**Canis lupus ADA – Adenosine deaminase**

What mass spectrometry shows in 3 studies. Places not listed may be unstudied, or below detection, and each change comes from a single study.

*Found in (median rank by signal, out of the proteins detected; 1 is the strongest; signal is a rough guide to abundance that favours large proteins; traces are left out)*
• endothelial colony-forming cells; #570 of 7200 (1 study)
• mammary tumor; #1200 of 2000 (1 study)

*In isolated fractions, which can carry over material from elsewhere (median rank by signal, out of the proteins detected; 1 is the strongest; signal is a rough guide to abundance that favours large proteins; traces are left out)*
• duodenum, mucus; #58 of 3300 (1 study)
• jejunum, mucus; #110 of 3500 (1 study)
• ileum, mucus; #370 of 3100 (1 study)

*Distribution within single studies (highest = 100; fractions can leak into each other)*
• duodenum mucus 100, jejunum mucus 58, ileum mucus 14, cecum mucus 2, down to distal colon mucus 1

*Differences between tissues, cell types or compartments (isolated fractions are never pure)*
• duodenum vs stomach, in gastrointestinal mucus from dogs: 110x higher (n=2)
• proximal colon vs jejunum, in gastrointestinal mucus from dogs: 44x lower (n=2)